Title: Canis lupus RBP4 (Plasma retinol-binding protein)

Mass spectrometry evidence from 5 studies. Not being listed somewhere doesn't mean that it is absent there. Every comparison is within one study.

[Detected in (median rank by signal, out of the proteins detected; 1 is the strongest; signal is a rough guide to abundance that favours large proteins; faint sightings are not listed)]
* cerebrospinal fluid; #23 of 1000 (1 study)
* mammary tumor; #62 of 2000 (1 study)
* blood plasma; #52 of 220 (1 study)

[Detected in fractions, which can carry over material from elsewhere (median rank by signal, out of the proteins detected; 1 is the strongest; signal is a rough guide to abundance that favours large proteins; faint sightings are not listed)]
* cerebrospinal fluid, depleted of abundant proteins; #16 of 1100 (1 study)
* cerebrospinal fluid, SEC fraction 5; #49 of 1200 (1 study)
* cerebrospinal fluid, extracellular vesicles; #81 of 1300 (1 study)
* cerebrospinal fluid, SEC fraction 4; #88 of 1100 (1 study)
* blood serum, depleted of abundant proteins; #98 of 370 (1 study)

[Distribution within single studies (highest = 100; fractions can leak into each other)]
* fractions of cerebrospinal fluid: depleted of abundant proteins 100, whole 86, SEC fraction 5 15, extracellular vesicles 13, down to SEC fraction 4 11

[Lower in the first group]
* serum of domestic dogs | uncomplicated babesiosis vs healthy | 1.7× (n=18)
* serum of domestic dogs | complicated babesiosis vs healthy | 2.1× (n=14)

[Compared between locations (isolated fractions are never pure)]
* pooled cerebrospinal fluid from dogs | SEC fraction 3 (EV-enriched) vs intact CSF | 6× lower (n=3)